Title: Got1 (Aspartate aminotransferase, cytoplasmic) in Mus musculus [P05201] (entries 1 to 290 of 580)

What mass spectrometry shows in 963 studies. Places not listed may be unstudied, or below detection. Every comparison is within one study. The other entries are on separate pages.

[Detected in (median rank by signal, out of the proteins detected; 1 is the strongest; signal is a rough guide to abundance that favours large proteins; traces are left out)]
- midbrain  no. 24 of 5100 (1 study)
- brain interstitial fluid  no. 8 of 510 (1 study)
- right atrium  no. 56 of 5500 (2 studies, 42 to 69)
- heart infarct border zone  no. 41 of 2900 (1 study)
- cone photoreceptors  no. 26 of 1100 (1 study)
- olfactory bulb  no. 48 of 3600 (3 studies, 32 to 55)
- thalamus  no. 58 of 5200 (2 studies, 45 to 72)
- left atrium  no. 60 of 5300 (2 studies, 44 to 75)
- frontal cortex  no. 55 of 4200 (3 studies, 38 to 61)
- striatum  no. 58 of 4700 (11 studies, middle half 50 to 120)
- dentate gyrus granule cell layer  no. 54 of 3700 (1 study)
- corpus callosum  no. 64 of 5100 (2 studies, 49 to 80)
- hippocampal CA pyramidal cell layer  no. 56 of 3800 (1 study)
- left ventricle  no. 63 of 4600 (7 studies, 21 to 110)
- hypothalamus  no. 59 of 3900 (9 studies, middle half 52 to 77)
- neural retina  no. 76 of 6200 (2 studies, 65 to 86)
- hippocampus  no. 62 of 4100 (49 studies, middle half 50 to 90)
- spinal cord  no. 56 of 3300 (6 studies, 27 to 120)
- soleus muscle  no. 58 of 3500 (8 studies, middle half 50 to 64)
- cortex  no. 50 of 2500 (5 studies, 25 to 60)
- retina  no. 56 of 3000 (16 studies, middle half 40 to 78)
- nucleus pulposus  no. 66 of 4300 (1 study)
- right ventricle  no. 71 of 4800 (4 studies, 56 to 85)
- nucleus accumbens  no. 42 of 1700 (4 studies, 28 to 140)
- heart left ventricle  no. 52 of 2500 (8 studies, middle half 41 to 97)
- cerebral cortex  no. 71 of 4400 (16 studies, middle half 41 to 130)
- triceps brachii muscle  no. 49 of 2000 (1 study)
- ventral mesencephalon  no. 43 of 1500 (1 study)
- rod photoreceptors  no. 37 of 1100 (1 study)
- brain  no. 76 of 4300 (47 studies, middle half 50 to 120)
- medial forebrain bundle  no. 45 of 1500 (1 study)
- cerebellum  no. 70 of 3500 (12 studies, middle half 56 to 140)
- extensor digitorum longus muscle  no. 70 of 3400 (2 studies, 66 to 73)
- caudate putamen  no. 46 of 1500 (1 study)
- ventral tegmental area  no. 69 of 3200 (1 study)
- rectus femoris muscle  no. 63 of 2700 (1 study)
- muscle  no. 72 of 3500 (3 studies, 70 to 96)
- motor cortex  no. 56 of 2100 (1 study)
- tibialis anterior muscle  no. 54 of 1900 (4 studies, 24 to 83)
- prefrontal cortex  no. 95 of 5600 (4 studies, 93 to 120)
- heart  no. 77 of 3300 (40 studies, middle half 62 to 130)
- cancer-associated fibroblasts  no. 100 of 5500 (1 study)
- peripheral nerve  no. 84 of 2900 (1 study)
- NSC-34 cells  no. 120 of 6300 (1 study)
- forebrain  no. 110 of 4700 (2 studies, 64 to 150)
- hippocampal graft (Homo sapiens with Mus musculus)  no. 140 of 7600 (1 study)
- skeletal muscle  no. 89 of 3000 (18 studies, middle half 69 to 120)
- gastrocnemius muscle  no. 84 of 2300 (8 studies, middle half 61 to 110)
- muscle-tendon junction  no. 110 of 3400 (1 study)
- brainstem  no. 110 of 3300 (1 study)
- CGR8 cells  no. 150 of 6000 (1 study)
- forebrain excitatory neurons  no. 130 of 4700 (1 study)
- B16 cells  no. 150 of 5600 (1 study)
- medial prefrontal cortex  no. 100 of 2400 (1 study)
- cardiomyocytes  no. 83 of 1600 (4 studies, 38 to 160)
- cultured hippocampal neurons  no. 140 of 4400 (1 study)
- somatosensory cortex  no. 35 of 250 (1 study)
- cortico-hippocampal neurons  no. 140 of 3800 (1 study)
- quadriceps muscle  no. 130 of 3100 (3 studies, 81 to 290)
- diaphragm  no. 200 of 6100 (1 study)
- cortical cultures  no. 180 of 4200 (1 study)
- hippocampal slice culture  no. 120 of 1800 (1 study)
- blastocyst  no. 190 of 4300 (4 studies, 110 to 540)
- cortical cultures (Mus musculus with Human alphaherpesvirus 1)  no. 190 of 4100 (1 study)
- liver  no. 190 of 4400 (98 studies, middle half 120 to 280)
- neuroblastoma tumor  no. 260 of 8200 (2 studies, 210 to 320)
- BV-2 cells  no. 230 of 6000 (5 studies, 53 to 360)
- cornea  no. 100 of 1100 (1 study)
- IMG microglial cells  no. 290 of 7700 (2 studies, 230 to 350)
- cardiac outflow tract  no. 260 of 6200 (1 study)
- Purkinje cells  no. 170 of 2600 (1 study)
- cochlea  no. 120 of 1300 (1 study)
- gastruloids  no. 240 of 5000 (1 study)
- MH22a cells  no. 280 of 6300 (1 study)
- N9 microglia  no. 300 of 6300 (1 study)
- sciatic nerve  no. 280 of 5500 (6 studies, 81 to 350)
- cultured microglia  no. 320 of 7000 (1 study)
- flexor digitorum brevis muscle  no. 160 of 1700 (1 study)
- lymph node T cells  no. 340 of 7000 (1 study)
- primary neurons  no. 290 of 5000 (2 studies, 180 to 390)
- iKras PDAC cells  no. 290 of 5100 (1 study)
- jejunum  no. 280 of 4500 (4 studies, 86 to 870)
- embryo  no. 300 of 5400 (2 studies, 180 to 420)
- dorsal root ganglion  no. 370 of 7900 (3 studies, 320 to 470)
- kidney glomerulus  no. 390 of 8800 (1 study)
- circle of Willis  no. 270 of 4000 (1 study)
- immortalized macrophages  no. 250 of 3400 (2 studies, 200 to 300)
- cortical thymic epithelial cells  no. 230 of 2900 (1 study)
- embryonic stem cells  no. 310 of 5000 (25 studies, middle half 250 to 500)
- AML12 cells  no. 280 of 4100 (3 studies, 270 to 290)
- C2C12 myoblasts  no. 190 of 1700 (1 study)
- LLC cells  no. 340 of 5500 (1 study)
- LM3 cells  no. 360 of 5800 (1 study)
- plantaris muscle  no. 83 of 300 (1 study)
- kidney  no. 340 of 4800 (28 studies, middle half 250 to 440)
- podocytes  no. 360 of 5500 (2 studies, 280 to 450)
- preosteoclasts  no. 370 of 5600 (1 study)
- stomach  no. 440 of 7700 (3 studies, 340 to 1200)
- lung tumor  no. 360 of 5000 (2 studies, 120 to 600)
- BMA3.1A7 cells  no. 380 of 5500 (1 study)
- spinal cord neural stem cells  no. 380 of 5400 (1 study)
- thoracic aorta  no. 470 of 7900 (1 study)
- Ba/F3 cells  no. 370 of 4900 (3 studies, 290 to 630)
- hippocampal neurons  no. 460 of 7300 (2 studies, 140 to 770)
- reprogrammed hepatocytes  no. 330 of 3800 (1 study)
- mixed forebrain culture  no. 310 of 3300 (1 study)
- C2C12 cells  no. 420 of 6100 (2 studies, 360 to 490)
- MutuDC cells  no. 450 of 6400 (1 study)
- CT26 cells  no. 260 of 2100 (1 study)
- activated B cells  no. 500 of 7800 (2 studies, 480 to 530)
- glomeruli  no. 570 of 9700 (1 study)
- suprachiasmatic nucleus  no. 230 of 1500 (1 study)
- astrocytes  no. 490 of 6800 (2 studies, 330 to 650)
- lung fibroblasts  no. 510 of 7100 (1 study)
- Hepa 1-6 cells  no. 480 of 6100 (2 studies, 460 to 510)
- activated CD4+ T cells  no. 420 of 4600 (2 studies, 260 to 590)
- pluripotent stem cells  no. 520 of 7000 (1 study)
- RAW264.7 cells  no. 390 of 3800 (6 studies, 260 to 720)
- ear dermis  no. 280 of 2000 (1 study)
- glomerulus  no. 410 of 4200 (5 studies, 260 to 1700)
- naive CD4+ T cells  no. 370 of 3500 (4 studies, 300 to 560)
- osteoclasts  no. 370 of 3400 (1 study)
- kidney tubules  no. 510 of 6100 (2 studies, 430 to 580)
- pancreatic islets  no. 500 of 5700 (6 studies, 330 to 1000)
- intestine  no. 510 of 6000 (4 studies, 200 to 1900)
- urine  no. 300 of 2000 (1 study)
- ovary  no. 550 of 6900 (2 studies, 340 to 770)
- B16-F10 cells  no. 580 of 7400 (1 study)
- small cell lung cancer cells  no. 510 of 5700 (1 study)
- Th2 cells  no. 570 of 7200 (2 studies, 520 to 620)
- somites  no. 590 of 7500 (1 study)
- retinal progenitor cells  no. 470 of 4700 (1 study)
- CD4+ T cells  no. 540 of 6100 (9 studies, middle half 510 to 620)
- inhibitory forebrain neurons  no. 430 of 3800 (1 study)
- Th17 cells  no. 470 of 4600 (2 studies, 140 to 800)
- pancreas  no. 490 of 4800 (4 studies, 430 to 660)
- Y1 cells  no. 410 of 3400 (1 study)
- pericytes  no. 510 of 5000 (1 study)
- neocortex  no. 510 of 5100 (1 study)
- marginal zone B cells  no. 500 of 4900 (1 study)
- liver sinusoidal endothelial cells  no. 580 of 6500 (1 study)
- splenic marginal zone B cells  no. 510 of 4900 (1 study)
- anterior presomitic mesoderm  no. 630 of 7500 (1 study)
- liver endothelial cells  no. 470 of 4100 (1 study)
- posterior presomitic mesoderm  no. 640 of 7400 (1 study)
- muscle stem cells  no. 570 of 5900 (2 studies, 540 to 600)
- J774A.1 cells  no. 580 of 5900 (1 study)
- submandibular gland  no. 470 of 3900 (1 study)
- thymus  no. 670 of 7800 (3 studies, 480 to 720)
- bEnd.3 cells  no. 560 of 5300 (2 studies, 490 to 630)
- embryonic heart ventricle  no. 170 of 500 (1 study)
- RAW264.7 cells (Mus musculus with Streptococcus suis)  no. 410 of 2800 (1 study)
- cerebrospinal fluid  no. 230 of 900 (8 studies, middle half 110 to 420)
- T-cell blasts  no. 500 of 4100 (1 study)
- distal colon  no. 610 of 6000 (1 study)
- proximal colon  no. 610 of 5900 (1 study)
- PMJ2-R cells  no. 150 of 370 (1 study)
- pancreatic beta cells  no. 410 of 2700 (2 studies, 350 to 470)
- induced regulatory T cells  no. 490 of 3800 (1 study)
- embryonic cerebral cortex  no. 620 of 6200 (2 studies, 560 to 680)
- glomerular endothelial cells  no. 500 of 4000 (1 study)
- mIMCD-3 cells  no. 570 of 5100 (2 studies, 490 to 640)
- Pfa1 cells  no. 510 of 4100 (1 study)
- microglia  no. 600 of 5600 (10 studies, middle half 500 to 750)
- hepatocytes  no. 510 of 3900 (5 studies, 400 to 1100)
- natural killer cells  no. 550 of 4600 (2 studies, 400 to 700)
- CD8+ T cells  no. 670 of 6500 (15 studies, middle half 480 to 870)
- cytotoxic T cells  no. 670 of 6600 (5 studies, 620 to 680)
- bone marrow-derived dendritic cells (Mus musculus with Murine coronavirus)  no. 420 of 2600 (1 study)
- brown adipose tissue  no. 550 of 4300 (11 studies, middle half 500 to 1000)
- muscle satellite cells  no. 430 of 2700 (1 study)
- cortical neurons  no. 580 of 4900 (9 studies, middle half 420 to 790)
- Neuro-2a cells  no. 620 of 5200 (4 studies, 400 to 1600)
- colonic mucus  no. 340 of 1500 (1 study)
- head  no. 660 of 5800 (1 study)
- GT1-7 cells  no. 530 of 3700 (1 study)
- paw skin  no. 720 of 6900 (2 studies, 580 to 870)
- synovial fluid  no. 390 of 2000 (1 study)
- spleen T cells  no. 510 of 3300 (1 study)
- brain endothelial cells  no. 580 of 4300 (5 studies, 250 to 2100)
- T cells  no. 640 of 5100 (4 studies, 520 to 670)
- neural progenitor cells  no. 610 of 4600 (2 studies, 520 to 700)
- lymph node fibroblastic reticular cells  no. 470 of 2800 (1 study)
- colon  no. 530 of 3400 (11 studies, middle half 440 to 770)
- bone marrow-derived macrophages  no. 540 of 3600 (13 studies, middle half 430 to 630)
- cortical astrocytes  no. 570 of 3900 (2 studies, 470 to 660)
- blood myeloid cells  no. 710 of 6000 (1 study)
- spinal cord macrophages  no. 840 of 8400 (1 study)
- bone marrow  no. 610 of 4400 (4 studies, 360 to 830)
- RIL-175 cells  no. 400 of 1900 (1 study)
- spleen B cells  no. 720 of 5900 (2 studies, 680 to 760)
- bronchoalveolar lavage fluid  no. 410 of 1900 (2 studies, 240 to 580)
- granulosa cells  no. 530 of 3200 (1 study)
- kidney cortex  no. 390 of 1700 (2 studies, 360 to 430)
- MEF cells  no. 680 of 5100 (1 study)
- pancreatic cancer cells  no. 810 of 7100 (1 study)
- subcutaneous adipose tissue  no. 760 of 6200 (2 studies, 280 to 1200)
- pre-B cells  no. 530 of 3000 (2 studies, 510 to 550)
- primary hepatocytes  no. 680 of 4900 (2 studies, 630 to 730)
- back skin dermis  no. 420 of 1900 (1 study)
- large intestine  no. 830 of 7300 (1 study)
- seminal vesicle  no. 240 of 560 (1 study)
- sublingual gland  no. 630 of 3900 (1 study)
- NCU10K cells  no. 610 of 3600 (1 study)
- activated T cells  no. 480 of 2300 (1 study)
- mesangial cells  no. 600 of 3500 (1 study)
- embryonic fibroblasts  no. 740 of 5300 (24 studies, middle half 620 to 950)
- prostate  no. 570 of 3100 (2 studies, 550 to 590)
- kidney medullary cells  no. 670 of 4200 (1 study)
- NIH-3T3 cells  no. 670 of 4300 (9 studies, middle half 410 to 930)
- skeletal muscle fibers  no. 390 of 1500 (3 studies, 280 to 440)
- activated splenocytes  no. 750 of 5000 (1 study)
- fibroblasts  no. 850 of 6400 (2 studies, 790 to 900)
- cecum  no. 690 of 4200 (1 study)
- splenic red pulp macrophages  no. 860 of 6400 (1 study)
- lung neutrophils  no. 680 of 4000 (2 studies, 520 to 850)
- CLU177 cells  no. 700 of 4100 (1 study)
- tenocytes  no. 860 of 6200 (1 study)
- hepatocellular carcinoma tumor  no. 360 of 1100 (1 study)
- hepatoma cells  no. 1000 of 8600 (1 study)
- immortalized bone marrow-derived macrophages  no. 730 of 4400 (5 studies, 160 to 1200)
- alveolar type 2 cells  no. 680 of 3700 (1 study)
- colon (Mus musculus with Citrobacter rodentium)  no. 770 of 4700 (1 study)
- sperm  no. 720 of 4200 (3 studies, 600 to 1700)
- bone marrow neutrophils  no. 720 of 4000 (3 studies, 560 to 1400)
- spleen  no. 900 of 6300 (12 studies, middle half 610 to 1200)
- dorsal root ganglion macrophages  no. 490 of 1900 (1 study)
- bone marrow-derived dendritic cells  no. 610 of 2900 (2 studies, 490 to 720)
- small mesenteric artery  no. 370 of 1100 (1 study)
- cortical neurons (Mus musculus with West Nile virus)  no. 800 of 4800 (1 study)
- type II pneumocytes  no. 460 of 1600 (1 study)
- kidney (Mus musculus with Mouse kidney parvovirus)  no. 530 of 2100 (1 study)
- kidney abscess (Mus musculus with Staphylococcus aureus)  no. 540 of 2100 (1 study)
- calvarial osteoblasts  no. 820 of 4800 (1 study)
- peritoneal mast cells  no. 810 of 4700 (1 study)
- lung tumor-derived cells  no. 500 of 1800 (1 study)
- blood plasma (Mus musculus with Candida albicans)  no. 250 of 450 (1 study)
- EpH4 cells  no. 510 of 1800 (1 study)
- pancreatic epithelial cells  no. 880 of 5400 (1 study)
- 3T3-L1 adipocytes  no. 660 of 3000 (1 study)
- gastric epithelial cells  no. 800 of 4400 (1 study)
- intestinal epithelial cells  no. 1000 of 7300 (1 study)
- bone marrow-derived macrophages (Mus musculus with Mycobacterium avium)  no. 560 of 2100 (1 study)
- naive CD8+ T cells  no. 840 of 4700 (2 studies, 740 to 930)
- blood progenitor cells  no. 1100 of 8300 (1 study)
- Hoxb8-derived macrophages  no. 890 of 5100 (2 studies, 600 to 1200)
- pancreatic cancer organoids  no. 900 of 5100 (1 study)
- feces (microbial community with Mus musculus)  no. 340 of 750 (1 study)
- dentate gyrus  no. 780 of 3800 (2 studies, 46 to 1500)
- neural stem cells  no. 750 of 3600 (4 studies, 420 to 830)
- back skin  no. 760 of 3600 (1 study)
- mast cells  no. 1000 of 6600 (1 study)
- saliva  no. 670 of 2700 (1 study)
- small intestine  no. 990 of 6000 (2 studies, 540 to 1400)
- bone marrow pro/pre-B cells  no. 830 of 4200 (1 study)
- ascites  no. 500 of 1500 (2 studies, 490 to 500)
- renal proximal tubule cells  no. 590 of 2000 (1 study)
- fetal liver HSPCs  no. 810 of 3800 (1 study)
- C2C12 myotubes  no. 800 of 3700 (4 studies, 270 to 1600)
- spermatogonia  no. 1000 of 5900 (2 studies, 800 to 1200)
- skin fibroblasts  no. 970 of 5400 (1 study)
- middle cerebral artery  no. 440 of 1100 (1 study)
- seminal vesicle fluid  no. 310 of 530 (2 studies, 84 to 530)
- lens fiber cells  no. 660 of 2300 (1 study)
- adipose tissue  no. 1100 of 6500 (1 study)
- visceral adipose tissue  no. 1100 of 6300 (2 studies, 820 to 1400)
- forepaw  no. 820 of 3500 (1 study)
- abscess interface (Mus musculus with Staphylococcus aureus)  no. 650 of 2200 (1 study)
- primary myoblasts  no. 990 of 5000 (2 studies, 720 to 1300)
- cortical projection neurons  no. 530 of 1400 (1 study)
- ML-1 cells  no. 1200 of 7000 (1 study)
- tendon  no. 760 of 3000 (2 studies, 110 to 1400)
- γδT17 cells  no. 1100 of 6100 (1 study)
- bone marrow inflammatory monocytes  no. 1200 of 6700 (1 study)
- ileum  no. 560 of 1600 (3 studies, 200 to 740)
- lung  no. 1100 of 5400 (20 studies, middle half 770 to 1500)
- Paneth cells  no. 1000 of 4600 (1 study)
- testis  no. 1100 of 5200 (9 studies, middle half 880 to 1400)
- spinal cord stem cell cultures  no. 1000 of 4900 (1 study)
- peritoneal macrophages  no. 1200 of 6800 (1 study)
- macrophages  no. 1100 of 5500 (2 studies, 1000 to 1200)
- MPC3 cells  no. 770 of 2500 (1 study)
- MII oocytes  no. 1100 of 5200 (2 studies, 670 to 1600)
- splenic CD4+ T cells  no. 640 of 1700 (1 study)
- AML cells  no. 1200 of 5600 (1 study)
- Paneth cells (Mus musculus with Salmonella enterica)  no. 1100 of 4600 (1 study)
- monocytic MDSCs  no. 690 of 1900 (1 study)
- blood plasma  no. 500 of 960 (5 studies, 310 to 540)
- mammary tumor cells  no. 850 of 2800 (2 studies, 570 to 1100)
- late 1-cell embryo  no. 1200 of 5200 (2 studies, 590 to 1800)